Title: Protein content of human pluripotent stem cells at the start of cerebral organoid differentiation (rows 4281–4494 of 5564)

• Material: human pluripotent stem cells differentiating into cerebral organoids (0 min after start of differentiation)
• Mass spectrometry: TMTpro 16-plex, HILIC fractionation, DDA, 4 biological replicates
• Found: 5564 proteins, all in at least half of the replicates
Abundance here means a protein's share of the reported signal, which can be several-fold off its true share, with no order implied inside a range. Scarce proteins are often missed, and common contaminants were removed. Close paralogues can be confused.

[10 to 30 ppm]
Arf-GAP with coiled-coil, ANK repeat and PH domain-containing protein 2 (ACAP2); Adenosylhomocysteinase 3 (AHCYL2); GDP-Man:Man(3)GlcNAc(2)-PP-Dol alpha-1,2-mannosyltransferase (ALG11); Centrosome-associated protein ALMS1 (ALMS1); Anaphase-promoting complex subunit 2 (ANAPC2); Serine/threonine-protein phosphatase 6 regulatory ankyrin repeat subunit A (ANKRD28); Anthrax toxin receptor 1 (ANTXR1); E3 ubiquitin-protein ligase ARIH2 (ARIH2); Astrotactin-2 (ASTN2); Sodium/potassium-transporting ATPase subunit beta-2 (ATP1B2); Late secretory pathway protein AVL9 homolog (AVL9); Beta-2-microglobulin (B2M); Basal cell adhesion molecule (BCAM); Breast cancer anti-estrogen resistance protein 1 (BCAR1); Lys-63-specific deubiquitinase BRCC36 (BRCC3); BTB/POZ domain-containing protein 8 (BTBD8); UPF0547 protein C16orf87 (C16orf87); UPF0598 protein C8orf82 (C8orf82); Calmodulin-regulated spectrin-associated protein 3 (CAMSAP3); Caskin-2 (CASKIN2); Coiled-coil domain-containing protein 8 (CCDC8); Cyclin-H (CCNH); Cyclin-L1 (CCNL1); Membrane cofactor protein (CD46); CD63 antigen (CD63); M-phase inducer phosphatase 3 (CDC25C); Anaphase-promoting complex subunit CDC26 (CDC26); Mitochondrial tRNA methylthiotransferase CDK5RAP1 (CDK5RAP1); Centromere protein U (CENPU); Mitochondrial intermembrane space import and assembly protein 40 (CHCHD4).
Charged multivesicular body protein 3 (CHMP3); Dual specificity protein kinase CLK2 (CLK2); CCR4-NOT transcription complex subunit 8 (CNOT8); Ciliary neurotrophic factor receptor subunit alpha (CNTFR); Contactin-1 (CNTN1); Protein cordon-bleu (COBL); COMM domain-containing protein 10 (COMMD10); COMM domain-containing protein 9 (COMMD9); Capping protein-inhibiting regulator of actin dynamics (CRACD); Protein crumbs homolog 2 (CRB2); Cysteine-rich protein 1 (CRIP1); CUE domain-containing protein 2 (CUEDC2); Cytochrome b-245 light chain (CYBA); Death-associated protein 1 (DAP); Differentially expressed in FDCP 6 homolog (DEF6); Protein delta homolog 1 (DLK1); Distal membrane-arm assembly complex protein 2 (DMAC2); DNA replication ATP-dependent helicase/nuclease DNA2 (DNA2); Dedicator of cytokinesis protein 11 (DOCK11); Dr1-associated corepressor (DRAP1); Dynein light chain 2, cytoplasmic (DYNLL2); ELL-associated factor 1 (EAF1); Protein ecdysoneless homolog (ECD); Eukaryotic translation initiation factor 2-alpha kinase 1 (EIF2AK1); Ephrin type-A receptor 7 (EPHA7); Persulfide dioxygenase ETHE1, mitochondrial (ETHE1); Envoplakin (EVPL); Protein phosphatase EYA3 (EYA3); Protein FAM234A (FAM234A); Protein FAM76B (FAM76B).
FYVE, RhoGEF and PH domain-containing protein 4 (FGD4); Peptidyl-prolyl cis-trans isomerase FKBP9 (FKBP9/FKBP9P1); Forkhead box protein O1 (FOXO1); Folylpolyglutamate synthase, mitochondrial (FPGS); FUN14 domain-containing protein 2 (FUNDC2); Grancalcin (GCA); Glial fibrillary acidic protein (GFAP); G patch domain-containing protein 8 (GPATCH8); Histidine--tRNA ligase, mitochondrial (HARS2); HAUS augmin-like complex subunit 2 (HAUS2); HAUS augmin-like complex subunit 3 (HAUS3); Protein HGH1 homolog (HGH1); Hypermethylated in cancer 2 protein (HIC2); Protein HID1 (HID1); HIRA-interacting protein 3 (HIRIP3); Abasic site processing protein HMCES (HMCES); HMG domain-containing protein 4 (HMGXB4); BLOC-2 complex member HPS3 (HPS3); Heat shock factor-binding protein 1 (HSBP1); Checkpoint protein HUS1 (HUS1); Intraflagellar transport protein 80 homolog (IFT80/TRIM59); Iron-sulfur cluster assembly 2 homolog, mitochondrial (ISCA2); Katanin p60 ATPase-containing subunit A1 (KATNA1); E3 ubiquitin-protein ligase KCMF1 (KCMF1); Neural cell adhesion molecule L1 (L1CAM); Ragulator complex protein LAMTOR1 (LAMTOR1); Tyrosine-protein kinase Lck (LCK); LIM domain-containing protein 1 (LIMD1); LIM domain kinase 1 (LIMK1); Limbic system-associated membrane protein (LSAMP).
Macoilin (MACO1); Dual specificity mitogen-activated protein kinase kinase 3 (MAP2K3); Mitogen-activated protein kinase kinase kinase kinase 3 (MAP4K3); Microtubule-associated protein RP/EB family member 3 (MAPRE3); Colorectal mutant cancer protein (MCC); Germinal-center associated nuclear protein (MCM3AP); Mediator of RNA polymerase II transcription subunit 25 (MED25); Menin (MEN1); Methyltransferase-like 26 (METTL26); rRNA N(6)-adenosine-methyltransferase METTL5 (METTL5); RNA-binding E3 ubiquitin-protein ligase MEX3C (MEX3C); Mitofusin-1 (MFN1); E3 ubiquitin-protein ligase MIB1 (MIB1); Mis18-binding protein 1 (MIS18BP1); E3 ubiquitin-protein ligase makorin-2 (MKRN2); Large ribosomal subunit protein uL16m (MRPL16); Large ribosomal subunit protein mL54 (MRPL54); Small ribosomal subunit protein uS12m (MRPS12); Phosphatidylinositol-3,5-bisphosphate 3-phosphatase MTMR14 (MTMR14); Mitochondrial ubiquitin ligase activator of NFKB 1 (MUL1); Myosin regulatory light polypeptide 9 (MYL9); Mitotic-spindle organizing protein 2B (MZT2B); NGFI-A-binding protein 2 (NAB2); Alpha-N-acetylglucosaminidase (NAGLU); Condensin-2 complex subunit D3 (NCAPD3); Condensin-2 complex subunit H2 (NCAPH2); NADH dehydrogenase [ubiquinone] 1 alpha subcomplex subunit 5 (NDUFA5); Nectin-3 (NECTIN3); Ninein (NIN); Neuroligin-3 (NLGN3).
Nuclear receptor 2C2-associated protein (NR2C2AP); Nuclear receptor subfamily 6 group A member 1 (NR6A1); Neuronal cell adhesion molecule (NRCAM); Nuclear respiratory factor 1 (NRF1); 28S rRNA (cytosine-C(5))-methyltransferase (NSUN5/NSUN5P2); Diphosphoinositol polyphosphate phosphohydrolase 1 (NUDT3); Protein NYNRIN (NYNRIN); ORC ubiquitin ligase 1 (OBI1); Centriole and centriolar satellite protein OFD1 (OFD1); 5-oxoprolinase (OPLAH); Oxysterol-binding protein-related protein 11 (OSBPL11); Osteopetrosis-associated transmembrane protein 1 (OSTM1); Prolyl 3-hydroxylase 3 (P3H3); PAN2-PAN3 deadenylation complex subunit PAN3 (PAN3); [Pyruvate dehydrogenase [acetyl-transferring]]-phosphatase 1, mitochondrial (PDP1); Peroxisomal biogenesis factor 3 (PEX3); PHD finger protein 14 (PHF14); Phytanoyl-CoA dioxygenase, peroxisomal (PHYH); E3 SUMO-protein ligase PIAS4 (PIAS4); Phosphatidylinositol 4-phosphate 3-kinase C2 domain-containing subunit beta (PIK3C2B); Phosphatidylinositol 5-phosphate 4-kinase type-2 beta (PIP4K2B); Type 1 phosphatidylinositol 4,5-bisphosphate 4-phosphatase (PIP4P1); Plexin-B2 (PLXNB2); DNA polymerase iota (POLI); DNA-directed RNA polymerases I, II, and III subunit RPABC2 (POLR2F); Protein O-mannose kinase (POMK); POU domain, class 2, transcription factor 1 (POU2F1); RING-type E3 ubiquitin-protein ligase PPIL2 (PPIL2); Protoporphyrinogen oxidase (PPOX); Protein tyrosine phosphatase type IVA 2 (PTP4A2/PTP4A1).
Tyrosine-protein phosphatase non-receptor type 9 (PTPN9); Rab11 family-interacting protein 1 (RAB11FIP1); Ras-related protein Rab-12 (RAB12); Rab5 GDP/GTP exchange factor (RABGEF1); Ran guanine nucleotide release factor (RANGRF); ATP-dependent DNA helicase Q5 (RECQL5); Rho-related GTP-binding protein RhoB (RHOB); E3 ubiquitin-protein ligase RNF114 (RNF114); E3 ubiquitin-protein ligase RNF220 (RNF220); Large ribosomal subunit protein eL30 (RPL30); Ribonuclease P protein subunit p40 (RPP40); Mitochondrial mRNA pseudouridine synthase RPUSD3 (RPUSD3); Lysine-specific demethylase RSBN1L (RSBN1L); Serine/Arginine-related protein 53 (RSRC1); Replication termination factor 2 (RTF2); Syndecan-4 (SDC4); Syntenin-1 (SDCBP); Probable helicase senataxin (SETX); Protein SHQ1 homolog (SHQ1); Protein Shroom2 (SHROOM2); Spindle and kinetochore-associated protein 2 (SKA2); Solute carrier family 12 member 2 (SLC12A2); Cystine/glutamate transporter (SLC7A11); Cationic amino acid transporter 3 (SLC7A3); Large neutral amino acids transporter small subunit 1 (SLC7A5); Small integral membrane protein 20 (SMIM20); Son of sevenless homolog 1 (SOS1); Cytospin-A (SPECC1L); Serine/arginine-rich splicing factor 12 (SRSF12); Cohesin subunit SA-1 (STAG1).
StAR-related lipid transfer protein 7, mitochondrial (STARD7); STING ER exit protein (STEEP1); Stonin-1 (STON1); Small ubiquitin-related modifier 2 (SUMO2); Transcription initiation factor TFIID subunit 2 (TAF2); THO complex subunit 7 (THOC7); Delta(14)-sterol reductase TM7SF2 (TM7SF2); Bax inhibitor 1 (TMBIM6); Transmembrane protein 11, mitochondrial (TMEM11); Transmembrane protein 201 (TMEM201); Transmembrane protein 205 (TMEM205); Tropomodulin-2 (TMOD2); Thioredoxin-related transmembrane protein 4 (TMX4); TNF receptor-associated factor 4 (TRAF4); Trafficking protein particle complex subunit 12 (TRAPPC12); Trafficking protein particle complex subunit 6B (TRAPPC6B); Zinc finger protein RFP (TRIM27); tRNA (adenine(58)-N(1))-methyltransferase catalytic subunit TRMT61A (TRMT61A); Tuberin (TSC2); Tetratricopeptide repeat protein 9C (TTC9C); Tubulin alpha-8 chain (TUBA8); Terminal uridylyltransferase 7 (TUT7); Ubiquitin-conjugating enzyme E2 T (UBE2T); UDP-glucuronosyltransferase 3A2 (UGT3A2); Ubiquitin carboxyl-terminal hydrolase 34 (USP34); Vacuole membrane protein 1 (VMP1); Vacuolar protein sorting-associated protein 51 homolog (VPS51); WW domain-containing adapter protein with coiled-coil (WAC); Zinc finger protein 14 homolog (ZFP14); Zinc finger protein-like 1 (ZFPL1).
5'-3' DNA helicase ZGRF1 (ZGRF1); Zinc finger MIZ domain-containing protein 1 (ZMIZ1); Zinc finger protein 593 (ZNF593); Zinc finger protein 841 (ZNF841).